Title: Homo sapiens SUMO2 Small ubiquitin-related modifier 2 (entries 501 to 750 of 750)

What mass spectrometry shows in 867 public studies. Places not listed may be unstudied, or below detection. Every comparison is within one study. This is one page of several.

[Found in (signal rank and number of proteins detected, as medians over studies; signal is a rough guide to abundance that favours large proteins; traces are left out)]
- SNU-C5 cells | #3800 of 8000 (1 study)
- kidney endothelial cells | #4000 of 8500 (1 study)
- Hep3B2.1-7 cells | #3500 of 6600 (1 study)
- MRC-5 cells (Homo sapiens with Simian adenovirus Y25 with Severe acute respiratory syndrome coronavirus 2) | #3300 of 5900 (1 study)
- Huh7 cells (Homo sapiens with Severe acute respiratory syndrome coronavirus 2) | #3800 of 7600 (1 study)
- AML cells | #3400 of 6200 (2 studies, 3200 to 3600)
- breast | #3400 of 5900 (1 study)
- brain endothelial cells | #4200 of 8500 (1 study)
- HaCaT cells (Homo sapiens with Human alphaherpesvirus 1) | #3400 of 5800 (1 study)
- lung endothelial cells | #4200 of 8500 (1 study)
- tumor pericytes | #3400 of 5600 (1 study)
- RC-K8 cells | #4000 of 7800 (1 study)
- temporal cortex | #3400 of 5300 (1 study)
- Ewing sarcoma xenograft tumors (Homo sapiens with Mus musculus) | #3500 of 5600 (1 study)
- dermal microvascular endothelial cells | #3900 of 6700 (2 studies, 3500 to 4300)
- Hs 578T cells | #3700 of 5800 (1 study)
- liver endothelial cells | #4400 of 8400 (1 study)
- cancer-associated fibroblasts | #3900 of 6400 (1 study)
- aortic endothelial cells | #4700 of 8600 (1 study)
- blood outgrowth endothelial cells | #4700 of 8300 (1 study)
- renal proximal tubular epithelial cells | #4100 of 6400 (1 study)
- renal proximal tubular epithelial cells (Homo sapiens with BK polyomavirus) | #4200 of 6400 (1 study)
- iPSC-derived astrocytes (Homo sapiens with JC polyomavirus) | #4600 of 7600 (1 study)
- A549 cells (Homo sapiens with Simian adenovirus Y25 with Severe acute respiratory syndrome coronavirus 2) | #4200 of 6400 (1 study)
- Calu-3 cells (Homo sapiens with Severe acute respiratory syndrome coronavirus 2) | #4600 of 7400 (3 studies, 4500 to 4900)
- urothelial cells (Homo sapiens with BK polyomavirus) | #4800 of 7500 (1 study)
- Calu-3 cells | #4800 of 7400 (2 studies, 4600 to 5000)
- urothelial cells | #4900 of 7500 (1 study)
- KBM-7 cells | #5100 of 7500 (1 study)
- cardiac endothelial cells | #5600 of 8400 (1 study)
- prefrontal cortex | #5600 of 8500 (1 study)

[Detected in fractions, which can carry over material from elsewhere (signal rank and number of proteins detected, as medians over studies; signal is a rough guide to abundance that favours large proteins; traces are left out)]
- SW480 cells, culture medium | #12 of 5100 (1 study)
- HL-60 cells, nucleus | #16 of 1900 (1 study)
- HD-MB03 cells, nucleus | #18 of 2200 (1 study)
- MDA-MB-231 cells, membranes | #30 of 4300 (1 study)
- HEK293F cells, nucleus | #36 of 5100 (1 study)
- MDA-MB-231 cells, nucleus | #39 of 4600 (1 study)
- MDA-MB-231 cells, cytosol | #72 of 4200 (1 study)
- SU-DHL-5 cells, chromatin | #67 of 3400 (1 study)
- MCF-7 cells, culture medium | #33 of 580 (1 study)
- HEK293F cells, cytoplasm | #130 of 5700 (1 study)
- IMR-5 cells, plasma membrane | #120 of 4500 (1 study)
- stomach, ultrafiltrate below 10 kDa | #76 of 1700 (1 study)
- RPE1 cells, DNA-protein cross-links | #93 of 2200 (1 study)
- BLaER1 cells, chromatin | #140 of 4800 (1 study)
- MCF7 cells, cytosol | #61 of 810 (1 study)
- SH-SY5Y cells, plasma membrane | #170 of 4600 (1 study)
- apoptotic bodies, extracellular vesicles | #130 of 2200 (1 study)
- NGP cells, plasma membrane | #220 of 5500 (1 study)
- MEG-01 cells, secretome | #150 of 2300 (1 study)
- NBL-S cells, plasma membrane | #220 of 4800 (1 study)
- iPSC-derived cardiomyocytes, culture medium | #130 of 1500 (1 study)
- Kelly cells, plasma membrane | #190 of 3400 (1 study)
- Jurkat cells, nucleus | #140 of 1900 (1 study)
- HCT116 cells, nucleoli | #100 of 970 (1 study)
- induced pluripotent stem cells, culture medium | #140 of 1600 (1 study)
- UL3 cells, acid-soluble proteins | #68 of 340 (1 study)
- induced pluripotent stem cells, mitochondria-enriched membranes | #220 of 3300 (1 study)
- IMR-90 cells, insoluble fraction | #330 of 7300 (1 study)
- pancreatic ductal adenocarcinoma cells, secretome | #230 of 3100 (1 study)
- stomach, ultrafiltrate fraction (<10 kDa) | #85 of 410 (1 study)
- HCT116 cells, culture medium | #210 of 2500 (1 study)
- U937 cells, culture medium | #210 of 2100 (1 study)
- iPSC-derived astrocytes, culture medium | #270 of 3100 (1 study)
- WI-26 fibroblasts, culture medium | #220 of 2000 (1 study)
- PANC-1 cells, culture medium | #280 of 2800 (1 study)
- engineered vascular tissue, soluble extract | #500 of 8100 (1 study)
- colorectal cancer cell lines, culture medium | #380 of 4100 (1 study)
- glioblastoma cells, culture medium | #300 of 2300 (2 studies, 150 to 440)
- HCT116 cells, cytoplasm | #350 of 3200 (1 study)
- vascular smooth muscle cells, extracellular vesicles | #400 of 3900 (1 study)
- keratinocytes, culture medium | #220 of 1200 (1 study)
- MDA-MB-231 cells, perchloric acid-soluble fraction | #150 of 540 (1 study)
- IMR-90 cells, soluble fraction | #560 of 7100 (1 study)
- HEK293 cells, polysome fractions 9-10 | #360 of 2900 (1 study)
- NLF cells, plasma membrane | #450 of 4300 (1 study)
- OE21 cells, culture medium | #240 of 1200 (1 study)
- fetal cortex cerebroids, cellular CHAPS-soluble fraction | #370 of 2700 (1 study)
- HEK293 cells, nucleus | #250 of 1200 (1 study)
- MDA-MB-231 cells, extracellular vesicles | #330 of 1900 (2 studies, 220 to 440)
- HEK293 cells, nucleoplasm | #440 of 3400 (1 study)
- MIA PaCa-2 cells, culture medium | #390 of 2500 (1 study)
- kidney organoids, cellular fraction | #500 of 4100 (1 study)
- LS1034 cells, culture medium | #610 of 5700 (1 study)
- REH cells, nucleus | #300 of 1400 (1 study)
- blood plasma, extracellular vesicles | #250 of 930 (1 study)
- spinal microtissues, culture medium | #250 of 830 (1 study)
- SK-N-BE(2)-C cells, plasma membrane | #630 of 4900 (1 study)
- H1299 cells, nuclear inclusions | #520 of 3300 (1 study)
- lung, soluble fraction | #430 of 2300 (1 study)
- naive pluripotent stem cells, chromatin | #680 of 5600 (1 study)
- KG-1a cells, SMA-resistant membranes | #470 of 2700 (1 study)
- RKO cells, culture medium | #450 of 2200 (1 study)
- NB-EBC1 cells, plasma membrane | #710 of 5000 (1 study)
- HPDE cells, culture medium | #450 of 2000 (1 study)
- HEK293 cells, soluble fraction | #680 of 4200 (1 study)
- hippocampus, lysis buffer extract | #700 of 4300 (1 study)
- MIA PaCa-2 cells, soluble fraction | #480 of 2000 (1 study)
- C91/PL cells, virions (Homo sapiens with Human T-lymphotropic virus 1) | #490 of 2100 (1 study)
- BxPC-3 cells, culture medium | #570 of 2600 (1 study)
- Jurkat cells, SMA-resistant membranes | #440 of 1500 (1 study)
- MDS-L cells, nucleus | #580 of 2400 (1 study)
- HUVEC, culture medium | #670 of 3100 (1 study)
- NCCIT cells, membranes | #710 of 3400 (1 study)
- KE-37 cells, centrosomes | #670 of 3000 (1 study)
- MCF10A cells, extracellular vesicles | #570 of 2100 (1 study)
- lung cancer cell lines, culture medium | #870 of 4100 (1 study)
- HAP1 cells, nucleus | #670 of 2400 (1 study)
- liver, RIPA-soluble fraction | #650 of 2200 (1 study)
- retina, lysis buffer extract | #940 of 4400 (1 study)
- pancreatic cancer cell lines, culture medium | #910 of 4100 (1 study)
- glioblastoma cells, mitochondria-associated membranes | #1300 of 7500 (1 study)
- cancer-associated fibroblasts, culture medium | #1000 of 4100 (1 study)
- foreskin fibroblasts, nucleus | #1300 of 4500 (1 study)
- engineered vascular tissue, ECM-enriched extract (guanidine) | #1900 of 7800 (1 study)
- HEK293T cells, microsomes | #1800 of 6400 (1 study)

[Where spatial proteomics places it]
- nucleus | NCI-H1975 cells, NCI-H727 cells, U2OS cells, HEK293 cells
- cytosol (UniProt gives nucleus and pml body) | SGBS adipocytes, SGBS preadipocytes

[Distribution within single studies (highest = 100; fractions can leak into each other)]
- haematopoietic and lymphoid cancer cell lines 100, autonomic ganglia cancer cell lines 87, bone cancer cell lines 72, large intestine cancer cell lines 69, down to biliary tract cancer cell lines 34
- HBMEC/ciB cells crude membranes 100, hCMEC/D3 cells crude membranes 82, HBMEC/ciB cells plasma membrane 79, hCMEC/D3 cells plasma membrane 45
- MDA-MB-453 cells 100, HCC1937 cells 59, HCC1599 cells 56, MDA-MB-468 cells 50, down to BT-549 cells 32
- embryoid bodies 100, induced pluripotent stem cells 76, foreskin fibroblasts 40
- induced pluripotent stem cells 100, HT-29 cells 95, RKO cells 49
- Kasumi-1 cells 100, RS4;11 cells 87, Mono-Mac-6 cells 87, MM6 cells 74, down to ML-2 cells 32
- HEK293T cells 100, SK-N-AS cells 95, Jurkat cells 73, CAL-33 cells 50
- HEK293T cells 100, HCT116 cells 99, U2OS cells 55, RPE1 cells 47
- SNU-387 cells 100, Hep3B cells 72, PH5CH hepatocytes 67, SNU-182 cells 61, down to HuH-6 cells 24
- LPS141 cells 100, BLM cells 74, Jurkat cells 73, A431 cells 72, down to NCI-H2030 cells 38
- colorectal cancer cell lines culture medium 100, pancreatic cancer cell lines culture medium 47, lung cancer cell lines culture medium 44, cancer-associated fibroblasts culture medium 40
- MIA PaCa-2 cells 100, Panc 10.05 cells 51, PANC-1 cells 28, AsPC-1 cells 12, down to SW1990 cells 7
- SNU-387 cells 100, PH5CH-LTm cells 91, PH5CM-LTb1 cells 84, Hep3B cells 73, down to Huh-6 cells 24
- GIN8 cells 100, GIN28 cells 85, GIN31 cells 52, astrocytes 40
- fractions of HEK293T cells: whole 100, microsomes 65, REEP5-positive ER membrane vesicles 49
- fractions of HEK293T cells: microsomes 100, whole 91, SEC61b-positive ER membrane vesicles 56

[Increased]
- high-abundance-protein-depleted serum from adult humans; COVID-19 patients vs healthy controls: 2× (n=7)
- human Calu-3 cells; SARS-CoV-2 infection (24 h) vs mock: 1.5× (n=3)
- microdissected parenchymal regions of pancreas from pancreatic ductal adenocarcinoma patients; neoplastic parenchyma vs histologically healthy acinar parenchyma: 1.5× (n=9)
- human HCT116 cells; indisulam (24 h) vs DMSO: 1.6× (n=6)
- crude chromatin fraction of human HEK293 cells; heat shock vs control: 8.1× (n=3)
- crude chromatin fraction of human HEK293 cells; heat shock followed by recovery vs control: 6.6× (n=3)
- hepatic progenitor cells (day 9 of differentiation) derived from human embryonic stem cells; HNF4A DNA-binding domain deletion vs wild type, at day 9: 2.9× (n=4)
- human HT-29 colorectal adenocarcinoma cells; CAVIN1 knockdown vs non-targeting control siRNA: 1.7× (n=6)
- human iPSC-derived NGN2-induced glial-free excitatory neurons (igNeurons) differentiated from iPSCs; day 15 vs day 9 of differentiation: 1.6× (n=3)
- liver tissue of hepatocellular carcinoma patients; hepatocellular carcinoma tumor vs matched adjacent non-tumor tissue: 1.7× (n=8)
- RIPA-soluble protein fraction of human liver tissue; severe alcohol-related hepatitis vs healthy liver: 1.8× (n=11)
- human MDA-MB-231 breast cancer cells vs human MCF-10A breast epithelial cells; MDA-MB-231 triple-negative breast cancer cells vs non-tumorigenic MCF-10A cells: 1.5× (n=9)
- mitochondria isolated from COX4I1-knockout human MOLM-13 leukemia cells; wild-type COX4I1 cDNA vs empty vector: 1.4× (n=3)
- neural progenitor cells differentiated from human induced pluripotent stem cells vs human induced pluripotent stem cells; neural progenitor cells vs pluripotent stem cells: 1.5× (n=6)
- human OV231 ovarian cancer cells; wheldone (1 µM, 24 h) vs DMSO: 1.5× (n=3)
- human PaTu-8902 pancreatic cancer cells; 5 uM brequinar (7 days) vs DMSO: 1.3× (n=3)
- human pluripotent stem cells differentiating into cerebral organoids; 4 days vs 0 min of differentiation: 1.4× (n=4)
- patient-derived SU-DIPGXIII diffuse midline glioma cells; FB23-2 (8 µM, 24 h) vs DMSO: quantified only in FB23-2 (n=3)
- human SW620 colorectal adenocarcinoma cells vs human SW480 colorectal adenocarcinoma cells; SW620 vs SW480 cells: 1.3× (n=3)
- post-mortem middle temporal lobe grey matter from human donors; early-onset Alzheimer's disease vs age-matched cognitively unimpaired younger controls: 3× (n=11)
- post-mortem middle temporal lobe grey matter from human donors; late-onset Alzheimer's disease vs age-matched cognitively unimpaired older controls: 1.5× (n=31)
- human THP-1 cells; Semliki Forest virus infection vs mock: 2× (n=4)
- chromatin fraction of human U2OS ARH3 knockout cells; olaparib vs DMSO, both ARH3 knockout with 90 min H2O2: 3.4× (n=4)
- uterine fibroid tissue from women undergoing surgery vs uterine myometrium tissue from women undergoing surgery for uterine fibroids; fibroid vs myometrium: 1.4× (n=39)

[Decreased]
- human A549 lung carcinoma cells (lysate); actinomycin D + nutlin-3a vs untreated: 2.2× (n=3)
- cortical neurons differentiated from human induced pluripotent stem cells vs neural progenitor cells differentiated from human induced pluripotent stem cells; neurons vs neural progenitor cells: 1.9× (n=6)
- adipocytes differentiated in culture from stromal vascular fraction cells of human subcutaneous adipose tissue; rosiglitazone vs solvent control: 1.9× (n=7)
- human DU145 prostate cancer cells; menadione vs untreated: 2× (n=4)
- human HEK293T cells; CerS6-Flag transfection vs empty vector: 1.6× (n=4)
- human HEK293T cells; MG132 vs DMSO in complete medium: 2× (n=4)
- human HEK293T cells; MG132 vs DMSO in cysteine-free medium: 3× (n=4)
- human HepG2 cells; simvastatin (25 µM, 48 h) vs vehicle control: 2.1× (n=3, technical repeats)
- human Huh7 hepatoma cells; MERS-CoV infection (24 h) vs mock: 1.3× (n=3)
- NP-40-soluble fraction of human IMR90 lung fibroblasts; replicative senescent vs proliferative: 1.6× (n=4)
- NP-40-soluble fraction of human IMR90 lung fibroblasts; replicative senescent vs proliferative, both ATP-supplemented: 1.5× (n=4)
- proliferative early-passage human IMR90 lung fibroblasts; Inflachromene (5 days) vs untreated: 1.5× (n=3)
- induced hepatocytes differentiated from human iPSCs in culture vs human induced pluripotent stem cells; induced hepatocytes vs iPSCs, both control: 2.5× (n=5)
- human hiPSC-derived Ngn2-induced neurons vs human hiPSCs; Ngn2-induced neurons (18 days) vs hiPSCs: 4.9× (n=2)
- human iPSC-derived NGN2-induced glial-free excitatory neurons (igNeurons) differentiated from iPSCs; day 40 neurons vs undifferentiated iPSCs: 1.8× (n=3)
- human induced pluripotent stem cells differentiated into keratinocytes in culture; day 17 of differentiation vs day 0: 1.5× (n=5)
- human Ff-I01 iPSCs differentiated into hepatocyte-like cells in 2D culture; day 17 of differentiation vs day 0 iPSCs: 2.3× (n=2)
- human Ff-I01 iPSCs differentiated into hepatocyte-like cells in 2D culture; day 21 of differentiation vs day 0 iPSCs: 3.3× (n=3)
- NP-40-soluble proteins of human K562 cells; heat shock (0 h recovery) vs mock shock: 1.4× (n=3)
- NP-40-soluble proteins of human K562 cells; heat shock (3 h recovery) vs mock shock: 1.4× (n=3)
- immortalized human KM155C25 skeletal muscle satellite cells; differentiation day 3 (72 h) vs proliferating myoblasts (day -1): 1.6× (n=3)
- immortalized human KM155C25 skeletal muscle satellite cells; differentiation day 4 (96 h) vs proliferating myoblasts (day -1): 1.7× (n=3)
- human MCF7 breast cancer cells; co-culture with MDA-MB-231 cells (24 h, Transwell) vs culture alone: 1.4× (n=3)
- human MCF-7 breast cancer cells; FGF4 (24 h) vs control: 1.5× (n=3)
- human MDA-MB-231 breast cancer cells; NEDD4 siRNA knockdown vs control siRNA: 1.8× (n=3)
- pancreatic cells differentiated in vitro from human embryonic stem cell line HUES8; day 59 duct-like organoids vs day 13 pancreatic progenitors: 2.2× (n=3)
- human PC-3 prostate cancer cells; long-term zinc treatment vs untreated: 2× (n=3)
- human RPE1 cells arrested in G1 with palbociclib; palbociclib alone (enlarged) vs palbociclib plus Torin1 for 6 days: 1.6× (n=3)
- human RPE1 cells arrested in G1 with palbociclib; enlarged cells vs contact-inhibited cells, both in palbociclib for 6 days: 1.4× (n=3)
- human SH-SY5Y neuroblastoma cells; retinoic acid in 10% FBS for 6 days vs undifferentiated: 1.7× (n=3)
- human SH-SY5Y neuroblastoma cells; retinoic acid then retinoic acid plus TPA in 10% FBS for 6 days vs undifferentiated: 2× (n=3)
- human SH-SY5Y neuroblastoma cells; retinoic acid in 3% FBS for 6 days vs undifferentiated: 1.6× (n=3)
- human SH-SY5Y neuroblastoma cells; retinoic acid then retinoic acid plus TPA in 3% FBS for 6 days vs undifferentiated: 1.5× (n=3)
- human SH-SY5Y neuroblastoma cells; differentiation for 10 days vs undifferentiated, wild type: 2.1× (n=3)
- full-thickness skin biopsies from leg wounds of healthy older adults; 2 days after wounding vs 1 day after wounding: 2.1× (n=14)
- full-thickness skin biopsies from leg wounds of healthy older adults; 7 days after wounding vs 1 day after wounding: 1.5× (n=14)
- PMA-differentiated human THP-1 macrophages vs human THP-1 cells; PMA-differentiated M0 macrophages vs undifferentiated THP-1 monocytes: 2.9× (n=3)
- culture supernatant of human U937 cells; TNF plus Smac mimetic plus IDN-6556 (3 h) vs untreated: 2.2× (n=4)

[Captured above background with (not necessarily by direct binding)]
- anti-FLAG pull-downs from human 293 cells transfected with FLAG-AK2 vs anti-FLAG pull-downs from human 293 cells transfected with empty vector; FLAG-AK2 pull-down vs empty vector pull-down, both SDA crosslinked in cells: 3.1× (n=3)
- RIME pull-downs from human 42D enzalutamide-resistant prostate cancer cells; ARNTL pull-down vs IgG, enzalutamide-resistant 42D cells: 3.4× (n=4)
- chromatin immunoprecipitates from doxycycline-induced human H9-TCF7L1 embryonic stem cells; anti-FLAG (FLAG-TCF7L1) pull-down vs IgG control: 5.7× (n=3)
- streptavidin pull-downs of biotinylated proteins from human HAP1 cells; TurboID-PARP7 pull-down vs parental cells without TurboID: 5.5× (n=3)
- streptavidin pull-downs from human HCT116 cells; RPN11-tag pull-down vs untagged wild-type control, both crosslinked: quantified only in RPN11 bait (n=2)
- nascent DNA iPOND pull-downs from human HCT116 cells; EdU-biotin nascent DNA pull-down vs no biotin-azide control: 46× (n=3)
- streptavidin pull-downs of probe-labelled HEK293 cell lysate; alkyne probe ABP816 pull-down vs DMSO: quantified only in Probe ABP816 (n=3)
- streptavidin pull-downs of probe-labelled HEK293 cell lysate; alkyne probe ABP865 pull-down vs DMSO: quantified only in Probe ABP865 (n=3)
- streptavidin pull-downs of biotinylated proteins from live human HEK293T cells expressing APEX2 constructs; APEX2-lamin A fusion vs free APEX2: 2.8× (n=4)
- anti-FLAG pull-downs from nuclear extract of human induced pluripotent stem cells; MBD3-3xFLAG pull-down vs untagged control pull-down: quantified only in MBD3-FLAG (n=3)
- RIME pull-downs from human LNCaP prostate cancer cells; ARNTL pull-down vs IgG, cells treated with enzalutamide for 48 h: 2.5× (n=4)
- RIME pull-downs from human MCF-7 cells; TRIM24 pull-down vs IgG: 8.7× (n=4)
- RIME pull-downs from human MCF-7 cells; ERα pull-down vs IgG, both DMSO-treated: 5.1× (n=4)
- RIME pull-downs from human MCF7 cells; anti-ER pull-down vs rabbit IgG, both DMSO-treated: 4.3× (n=4)
- RIME pull-downs from human MCF7 cells; anti-ER pull-down vs rabbit IgG, both Nutlin-treated: 3.4× (n=4)
- streptavidin pull-downs of biotinylated proteins from human MRC-5/hTERT lung fibroblasts expressing TurboID fusions; IRF9-TurboID vs TurboID-GFP, both with IFN-α2 for 20 min: 2.9× (n=3)
- streptavidin pull-downs of biotinylated proteins from human RKO cells expressing TurboID-TRIM52 vs streptavidin pull-downs of biotinylated proteins from human RKO cells expressing TurboID-EGFP; TurboID-TRIM52 pull-down vs TurboID-EGFP pull-down, both with epoxomicin: 3.3× (n=3)
- Ni-NTA pull-downs of BARD1-TULIP2 ubiquitin conjugates from human RPE1 TP53-knockout cells; wild-type BARD1-TULIP2 vs DeltaGG BARD1-TULIP2: 2.5× (n=4)
- Ni-NTA pull-downs of RAD18-TULIP2 ubiquitin conjugates from human RPE1 TP53-knockout cells; wild-type RAD18-TULIP2 vs DeltaGG RAD18-TULIP2, in BRCA1 knockout cells, after UV: 5.8× (n=4)
- GFP-Trap pull-downs from human U2OS cells with doxycycline-inducible GFP-FAM111 constructs; GFP-FAM111A wild type with doxycycline vs no doxycycline: 4.4× (n=3)
- streptavidin pull-downs from human U2OS cell lines stably expressing TurboID constructs; TurboID-PML wild type vs TurboID alone: 54× (n=3)
- streptavidin pull-downs from human U2OS cell lines stably expressing TurboID constructs; TurboID-PML 3MAS mutant vs TurboID alone: 8.8× (n=3)
- streptavidin pull-downs from human U2OS cell lines stably expressing TurboID constructs; TurboID-PML wild type vs TurboID alone, both with arsenic trioxide: 150× (n=3)
- EdU-labelled nascent chromatin captured by iPOC from human U2OS cells; EdU-labelled nascent chromatin capture vs no-EdU control: 4.6× (n=6)
- immunoprecipitates from human U2OS cells; anti-SUMO2/3 IP vs control IgG IP, in wild-type cells: 360× (n=3)
- immunoprecipitates from human U2OS cells; anti-SUMO2/3 IP vs control IgG IP, in SENP3 knockout cells: 110× (n=3)

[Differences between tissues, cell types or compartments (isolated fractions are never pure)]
- Homo sapiens culture medium; CAF secretome vs colorectal cancer cell secretome: 2.3× lower (n=9)
- Homo sapiens CD4+ T cells; nucleus vs cytosol, resting cells: 1.8× higher (n=3)
- Homo sapiens; CD8+ T cells vs B cells: 1.7× lower (n=4)
- cortical brain tissue of healthy adult humans; isolated cerebral vessels vs bulk cortical tissue: 6.4× lower (n=4)
- Homo sapiens cultured cells; nucleus vs cytoplasm in mock-infected cells: 1.7× higher (n=4)
- Homo sapiens; foreskin fibroblasts vs H9 embryonic stem cells: 1.4× lower (n=3)
- Homo sapiens; foreskin fibroblasts vs HS980 embryonic stem cells: 1.6× lower (n=3)
- Homo sapiens foreskin fibroblasts; nuclear vs cytoplasmic fraction, mock-infected: 3.9× higher (n=3)
- Homo sapiens plasma membrane; HBMEC/ciB vs hCMEC/D3 plasma membrane: 1.8× higher (n=3)
- Homo sapiens hCMEC/D3 cells; plasma membrane vs crude membrane in hCMEC/D3 cells: 1.9× lower (n=3)
- Homo sapiens; HCT116 vs HCT15 cells, both with BSA vehicle: 1.5× higher (n=6)
- Homo sapiens HEK293F cells; nuclear fraction vs cytoplasmic fraction: 4.4× higher (n=4)
- human HEK293T cells expressing cleavable epitope-tagged REEP5; microsomes vs cell lysate: 1.6× lower (n=3)
- Homo sapiens; HepG2 cells vs PH5CH hepatocytes: 2× lower (n=3)
- Homo sapiens; Huh-7 Lunet hepatoma cells vs HEK293 cells: 1.9× lower (n=4)
- sorted cells of the IDH1-mutant astrocytoma-derived line LGG275 after growth factor withdrawal; CD44-negative GLAST-negative oligodendrocyte-like cells vs CD44-positive GLAST-positive astrocyte-like cells: 2.2× higher (n=3)
- Homo sapiens; RKO cells vs iPSCs: 2× lower (n=3)
- human SW480 colorectal cancer cells; small extracellular vesicles vs cell lysate: quantified only in SW480 lysate (n=3)
- human SW480 colorectal cancer cells; small membrane-bound remnants vs cell lysate: quantified only in SW480 lysate (n=3)
- human SW620 colorectal cancer cells; small membrane-bound remnants vs cell lysate: quantified only in SW620 lysate (n=3)

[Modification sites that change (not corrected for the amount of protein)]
- K11 ubiquitination (GlyGly-Lys) (P61956): human A549-ACE2 cells; SARS-CoV-2 infection (24 h) vs mock: 3.6× higher (n=4)
- K11 acetylation (P61956): human HAP1 cells; MS-275 (3 µM, 24 h) vs untreated: 1.4× lower (n=3)
- K11 acetylation (P61956): human JJN3 multiple myeloma cells; KANSL2 knockout vs wild type: 1.4× higher (n=4)
- K21 acetylation (P61956): human HAP1 cells; HDAC3 knockout with catalytically inactive HDAC3 vs wild type: 1.3× lower (n=3)
- S28 phosphorylation (P61956): washed blood platelets from healthy adult volunteers; CRP-XL (10 µg/ml, 5 min) vs resting: 1.4× higher (n=5)
- S28 phosphorylation (P61956): human pluripotent stem cells differentiating into cerebral organoids; 8 days vs 0 min of differentiation: 1.3× higher (n=4)
- T12 phosphorylation (P61956): human PANC-1 pancreatic carcinoma cells; vvDD-IL2 vaccinia virus infection vs mock: 3.9× higher (n=4)
- T38 phosphorylation (P61956): human PANC-1 pancreatic carcinoma cells; vvDD-IL2 vaccinia virus infection vs mock: 1.7× lower (n=4)